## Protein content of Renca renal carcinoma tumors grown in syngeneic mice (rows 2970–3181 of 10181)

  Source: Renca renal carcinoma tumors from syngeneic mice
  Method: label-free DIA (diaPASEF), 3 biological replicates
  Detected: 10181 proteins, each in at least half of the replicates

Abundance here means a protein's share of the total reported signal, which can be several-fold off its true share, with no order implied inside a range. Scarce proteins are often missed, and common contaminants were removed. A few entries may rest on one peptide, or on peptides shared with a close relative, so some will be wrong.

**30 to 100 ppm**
  Abcd1 (ATP-binding cassette sub-family D member 1) [P48410]
  Actr10 (Actin-related protein 10) [Q9QZB7]
  Adam17 (Disintegrin and metalloproteinase domain-containing protein 17) [Q9Z0F8]
  Adgre1 (Adhesion G protein-coupled receptor E1) [Q61549]
  Adgrl2 (Adhesion G protein-coupled receptor L2) [Q8JZZ7]
  Afg3l1 (Mitochondrial inner membrane m-AAA protease component AFG3L1) [Q920A7]
  Afm (Afamin) [O89020]
  Agpat1 (1-acyl-sn-glycerol-3-phosphate acyltransferase alpha) [O35083]
  Agpat5 (1-acyl-sn-glycerol-3-phosphate acyltransferase epsilon) [Q9D1E8]
  Agrn (Agrin) [A2ASQ1]
  Agt (Angiotensinogen) [P11859]
  Aifm2 (Ferroptosis suppressor protein 1) [Q8BUE4]
  Akap1 (A-kinase anchor protein 1, mitochondrial) [O08715]
  Alg1 (Chitobiosyldiphosphodolichol beta-mannosyltransferase) [Q921Q3]
  Alkbh3 (Alpha-ketoglutarate-dependent dioxygenase alkB homolog 3) [Q8K1E6]
  Ambp (Protein AMBP) [Q07456]
  Amt (Aminomethyltransferase, mitochondrial) [Q8CFA2]
  Ap1s2 (AP-1 complex subunit sigma-2) [Q9DB50]
  Apeh (Acylamino-acid-releasing enzyme) [Q8R146]
  App (Amyloid-beta precursor protein) [P12023]
  Arrb2 (Beta-arrestin-2) [Q91YI4]
  Asl (Argininosuccinate lyase) [Q91YI0]
  Ass1 (Argininosuccinate synthase) [P16460]
  Atg5 (Autophagy protein 5) [Q99J83]
  Atp6v1e2 (V-type proton ATPase subunit E 2) [Q9D593]
  Aup1 (Lipid droplet-regulating VLDL assembly factor AUP1) [P70295]
  Bpnt2 (Golgi-resident adenosine 3',5'-bisphosphate 3'-phosphatase) [Q80V26]
  Brk1 (Protein BRICK1) [Q91VR8]
  Bysl (Bystin) [O54825]
  C1s1 (Complement C1s-1 subcomponent) [Q8CG14]
  Carm1 (Histone-arginine methyltransferase CARM1) [Q9WVG6]
  Carmil3 (Capping protein, Arp2/3 and myosin-I linker protein 3) [Q3UFQ8]
  Cbx1 (Chromobox protein homolog 1) [P83917]
  Ccdc25 (Coiled-coil domain-containing protein 25) [Q78PG9]
  Ccdc51 (Mitochondrial potassium channel) [Q3URS9]
  Cd1d1 (Antigen-presenting glycoprotein CD1d1) [P11609]
  Cd2bp2 (CD2 antigen cytoplasmic tail-binding protein 2) [Q9CWK3]
  Cebpz (CCAAT/enhancer-binding protein zeta) [P53569]
  Chmp3 (Charged multivesicular body protein 3) [Q9CQ10]
  Chordc1 (Cysteine and histidine-rich domain-containing protein 1) [Q9D1P4]
  Chtop (Chromatin target of PRMT1 protein) [Q9CY57]
  Cldn4 (Claudin-4) [O35054]
  Cmtm7 (CKLF-like MARVEL transmembrane domain-containing protein 7) [Q9ESD6]
  Cmtr1 (Cap-specific mRNA (nucleoside-2'-O-)-methyltransferase 1) [Q9DBC3]
  Cnnm3 (Metal transporter CNNM3) [Q32NY4]
  Commd8 (COMM domain-containing protein 8) [Q9CZG3]
  Crlf1 (Cytokine receptor-like factor 1) [Q9JM58]
  Cul4a (Cullin-4A) [Q3TCH7]
  Cul4b (Cullin-4B) [A2A432]
  Cux1 (Homeobox protein cut-like 1) [P53564]
  Cxadr (Coxsackievirus and adenovirus receptor homolog) [P97792]
  Cyp27a1 (Sterol 26-hydroxylase, mitochondrial) [Q9DBG1]
  Cyth1 (Cytohesin-1) [Q9QX11]
  Cyth4 (Cytohesin-4) [Q80YW0]
  Dctn3 (Dynactin subunit 3) [Q9Z0Y1]
  Decr2 (Peroxisomal 2,4-dienoyl-CoA reductase [(3E)-enoyl-CoA-producing]) [Q9WV68]
  Dhdh (Trans-1,2-dihydrobenzene-1,2-diol dehydrogenase) [Q9DBB8]
  Dlgap4 (Disks large-associated protein 4) [B1AZP2]
  Dnaaf10 (Dynein axonemal assembly factor 10) [Q8BGF3]
  Dnajc5 (DnaJ homolog subfamily C member 5) [P60904]
  Dnal4 (Dynein axonemal light chain 4) [Q9DCM4]
  Dnph1 (5-hydroxymethyl-dUMP N-hydrolase) [Q80VJ3]
  Dr1 (Protein Dr1) [Q91WV0]
  Drp2 (Dystrophin-related protein 2) [Q05AA6]
  Dync2li1 (Cytoplasmic dynein 2 light intermediate chain 1) [Q8K0T2]
  Ebna1bp2 (Probable rRNA-processing protein EBP2) [Q9D903]
  Eif2b1 (Translation initiation factor eIF2B subunit alpha) [Q99LC8]
  Eif3j1 (Eukaryotic translation initiation factor 3 subunit J-A) [Q3UGC7]
  Elmo1 (Engulfment and cell motility protein 1) [Q8BPU7]
  Eml4 (Echinoderm microtubule-associated protein-like 4) [Q3UMY5]
  Eps8l2 (Epidermal growth factor receptor kinase substrate 8-like protein 2) [Q99K30]
  Exosc3 (Exosome complex component RRP40) [Q7TQK4]
  Exosc4 (Exosome complex component RRP41) [Q921I9]
  Fadd (FAS-associated death domain protein) [Q61160]
  Fam177a1 (Protein FAM177A1) [Q8BR63]
  Fitm2 (Acyl-coenzyme A diphosphatase FITM2) [P59266]
  Fkbp15 (FK506-binding protein 15) [Q6P9Q6]
  Gamt (Guanidinoacetate N-methyltransferase) [O35969]
  Gapdhs (Glyceraldehyde-3-phosphate dehydrogenase, testis-specific) [Q64467]
  Gbp1 (Guanylate-binding protein 1) [Q01514]
  Gigyf2 (GRB10-interacting GYF protein 2) [Q6Y7W8]
  Gnao1 (Guanine nucleotide-binding protein G(o) subunit alpha) [P18872]
  Gpcpd1 (Glycerophosphocholine phosphodiesterase GPCPD1) [Q8C0L9]
  Gprc5c (G-protein coupled receptor family C group 5 member C) [Q8K3J9]
  Grsf1 (G-rich sequence factor 1) [Q8C5Q4]
  H1-2 (Histone H1.2) [P15864]
  Hars2 (Histidine--tRNA ligase, mitochondrial) [Q99KK9]
  Hax1 (HCLS1-associated protein X-1) [O35387]
  Hectd1 (E3 ubiquitin-protein ligase HECTD1) [Q69ZR2]
  Ifi30 (Gamma-interferon-inducible lysosomal thiol reductase) [Q9ESY9]
  Ilkap (Integrin-linked kinase-associated serine/threonine phosphatase 2C) [Q8R0F6]
  Inhca (Inhibitor of carbonic anhydrase) [Q9DBD0]
  Ints1 (Integrator complex subunit 1) [Q6P4S8]
  Isca2 (Iron-sulfur cluster assembly 2 homolog, mitochondrial) [Q9DCB8]
  Kdelr2 (ER lumen protein-retaining receptor 2) [Q9CQM2]
  Lbp (Lipopolysaccharide-binding protein) [Q61805]
  Lpcat2 (Lysophosphatidylcholine acyltransferase 2) [Q8BYI6]
  Lrrfip2 (Leucine-rich repeat flightless-interacting protein 2) [Q91WK0]
  Ltn1 (E3 ubiquitin-protein ligase listerin) [Q6A009]
  Lyrm2 (LYR motif-containing protein 2) [Q8R033]
  Mcat (Malonyl-CoA-acyl carrier protein transacylase, mitochondrial) [Q8R3F5]
  Mcts1 (Malignant T-cell-amplified sequence 1) [Q9DB27]
  Med12l (Mediator of RNA polymerase II transcription subunit 12-like protein) [Q8BQM9]
  Mettl1 (tRNA (guanine-N(7)-)-methyltransferase) [Q9Z120]
  Mms19 (MMS19 nucleotide excision repair protein homolog) [Q9D071]
  Mrpl1 (Large ribosomal subunit protein uL1m) [Q99N96]
  Mrpl48 (Large ribosomal subunit protein mL48) [Q8JZS9]
  Mrpl53 (Large ribosomal subunit protein mL53) [Q9D1H8]
  Mrrf (Ribosome-recycling factor, mitochondrial) [Q9D6S7]
  Msto1 (Protein misato homolog 1) [Q2YDW2]
  Mycbp2 (E3 ubiquitin-protein ligase MYCBP2) [Q7TPH6]
  Myo5a (Unconventional myosin-Va) [Q99104]
  Ncapd2 (Condensin complex subunit 1) [Q8K2Z4]
  Ncf4 (Neutrophil cytosol factor 4) [P97369]
  Nek7 (Serine/threonine-protein kinase Nek7) [Q9ES74]
  Nt5dc3 (5'-nucleotidase domain-containing protein 3) [Q3UHB1]
  Nudt2 (Bis(5'-nucleosyl)-tetraphosphatase [asymmetrical]) [P56380]
  Nup188 (Nucleoporin NUP188) [Q6ZQH8]
  Nup58 (Nucleoporin p58/p45) [Q8R332]
  Nxf1 (Nuclear RNA export factor 1) [Q99JX7]
  Oga (Protein O-GlcNAcase) [Q9EQQ9]
  Otulin (Ubiquitin thioesterase otulin) [Q3UCV8]
  P2rx7 (P2X purinoceptor 7) [Q9Z1M0]
  P3h1 (Prolyl 3-hydroxylase 1) [Q3V1T4]
  Paf1 (RNA polymerase II-associated factor 1 homolog) [Q8K2T8]
  Paip1 (Polyadenylate-binding protein-interacting protein 1) [Q8VE62]
  Papss2 (Bifunctional 3'-phosphoadenosine 5'-phosphosulfate synthase 2) [O88428]
  Pbrm1 (Protein polybromo-1) [Q8BSQ9]
  Pcbd2 (Pterin-4-alpha-carbinolamine dehydratase 2) [Q9CZL5]
  Pdxk (Pyridoxal kinase) [Q8K183]
  Pip4k2a (Phosphatidylinositol 5-phosphate 4-kinase type-2 alpha) [O70172]
  Pla1a (Phospholipase A1 member A) [Q8VI78]
  Pla2r1 (Secretory phospholipase A2 receptor) [Q62028]
  Plrg1 (Pleiotropic regulator 1) [Q922V4]
  Polr2e (DNA-directed RNA polymerases I, II, and III subunit RPABC1) [Q80UW8]
  Polr2l (DNA-directed RNA polymerases I, II, and III subunit RPABC5) [P62876]
  Ppcs (Phosphopantothenate--cysteine ligase) [Q8VDG5]
  Ppp1r12a (Protein phosphatase 1 regulatory subunit 12A) [Q9DBR7]
  Ppp6r3 (Serine/threonine-protein phosphatase 6 regulatory subunit 3) [Q922D4]
  Ppwd1 (Peptidylprolyl isomerase domain and WD repeat-containing protein 1) [Q8CEC6]
  Prkar2b (cAMP-dependent protein kinase type II-beta regulatory subunit) [P31324]
  Prpf31 (U4/U6 small nuclear ribonucleoprotein Prp31) [Q8CCF0]
  Ptgr3 (Prostaglandin reductase-3) [Q8BGC4]
  Ptk2 (Focal adhesion kinase 1) [P34152]
  Ptma (Prothymosin alpha) [P26350]
  Pycard (Apoptosis-associated speck-like protein containing a CARD) [Q9EPB4]
  Qrsl1 (Glutamyl-tRNA(Gln) amidotransferase subunit A, mitochondrial) [Q9CZN8]
  Qsox2 (Sulfhydryl oxidase 2) [Q3TMX7]
  Rab34 (Ras-related protein Rab-34) [Q64008]
  Rab8a (Ras-related protein Rab-8A) [P55258]
  Rai14 (Ankycorbin) [Q9EP71]
  Rb1cc1 (RB1-inducible coiled-coil protein 1) [Q9ESK9]
  Rfc3 (Replication factor C subunit 3) [Q8R323]
  Ric8a (Chaperone Ric-8A) [Q3TIR3]
  Rigi (Antiviral innate immune response receptor RIG-I) [Q6Q899]
  Rpap3 (RNA polymerase II-associated protein 3) [Q9D706]
  Sap18 (Histone deacetylase complex subunit SAP18) [O55128]
  Scyl2 (SCY1-like protein 2) [Q8CFE4]
  Sh3pxd2b (SH3 and PX domain-containing protein 2B) [A2AAY5]
  Shc1 (SHC-transforming protein 1) [P98083]
  Sirpa (Tyrosine-protein phosphatase non-receptor type substrate 1) [P97797]
  Slc12a7 (Solute carrier family 12 member 7) [Q9WVL3]
  Slc25a22 (Mitochondrial glutamate carrier 1) [Q9D6M3]
  Slc25a40 (Mitochondrial glutathione transporter SLC25A40) [Q8BGP6]
  Slc6a6 (Sodium- and chloride-dependent taurine transporter) [O35316]
  Slfn9 (Schlafen family member 9) [B1ARD6]
  Slk (STE20-like serine/threonine-protein kinase) [O54988]
  Smad1 (Mothers against decapentaplegic homolog 1) [P70340]
  Smad2 (Mothers against decapentaplegic homolog 2) [Q62432]
  Smarce1 (SWI/SNF-related matrix-associated actin-dependent regulator of chromatin subfamily E member 1) [O54941]
  Smpd2 (Sphingomyelin phosphodiesterase 2) [O70572]
  Sparc (SPARC) [P07214]
  Spryd4 (SPRY domain-containing protein 4) [Q91WK1]
  Srpk1 (SRSF protein kinase 1) [O70551]
  Ssh3 (Protein phosphatase Slingshot homolog 3) [Q8K330]
  Stam2 (Signal transducing adapter molecule 2) [O88811]
  Stambp (STAM-binding protein) [Q9CQ26]
  Strip1 (Striatin-interacting protein 1) [Q8C079]
  Stxbp1 (Syntaxin-binding protein 1) [O08599]
  Sumo1 (Small ubiquitin-related modifier 1) [P63166]
  Sumo3 (Small ubiquitin-related modifier 3) [Q9Z172]
  Tbrg4 (FAST kinase domain-containing protein 4) [Q91YM4]
  Tfam (Transcription factor A, mitochondrial) [P40630]
  Thoc6 (THO complex subunit 6 homolog) [Q5U4D9]
  Thumpd1 (THUMP domain-containing protein 1) [Q99J36]
  Timmdc1 (Complex I assembly factor TIMMDC1, mitochondrial) [Q8BUY5]
  Tmem205 (Transmembrane protein 205) [Q91XE8]
  Tmem63b (Mechanosensitive cation channel TMEM63B) [Q3TWI9]
  Tmem97 (Sigma intracellular receptor 2) [Q8VD00]
  Tmem9b (Transmembrane protein 9B) [Q9JJR8]
  Tmlhe (Trimethyllysine dioxygenase, mitochondrial) [Q91ZE0]
  Tomm5 (Mitochondrial import receptor subunit TOM5 homolog) [B1AXP6]
  Tor1a (Torsin-1A) [Q9ER39]
  Trappc4 (Trafficking protein particle complex subunit 4) [Q9ES56]
  Trappc5 (Trafficking protein particle complex subunit 5) [Q9CQA1]
  Tyw1 (S-adenosyl-L-methionine-dependent tRNA 4-demethylwyosine synthase TYW1) [Q8BJM7]
  Ube2t (Ubiquitin-conjugating enzyme E2 T) [Q9CQ37]
  Ube4a (Ubiquitin conjugation factor E4 A) [E9Q735]
  Ublcp1 (Ubiquitin-like domain-containing CTD phosphatase 1) [Q8BGR9]
  Ubqln4 (Ubiquilin-4) [Q99NB8]
  Ufsp2 (Ufm1-specific protease 2) [Q99K23]
  Usp10 (Ubiquitin carboxyl-terminal hydrolase 10) [P52479]
  Utp18 (U3 small nucleolar RNA-associated protein 18 homolog) [Q5SSI6]
  Vps18 (Vacuolar protein sorting-associated protein 18 homolog) [Q8R307]
  Vps26b (Vacuolar protein sorting-associated protein 26B) [Q8C0E2]
  Vps28 (Vacuolar protein sorting-associated protein 28 homolog) [Q9D1C8]
  Washc2 (WASH complex subunit 2) [Q6PGL7]
  Wdr12 (Ribosome biogenesis protein WDR12) [Q9JJA4]
  Wdr75 (WD repeat-containing protein 75) [Q3U821]
  Yes1 (Tyrosine-protein kinase Yes) [Q04736]
  Zbtb11 (Zinc finger and BTB domain-containing protein 11) [G5E8B9]
  Zswim8 (Zinc finger SWIM domain-containing protein 8) [Q3UHH1]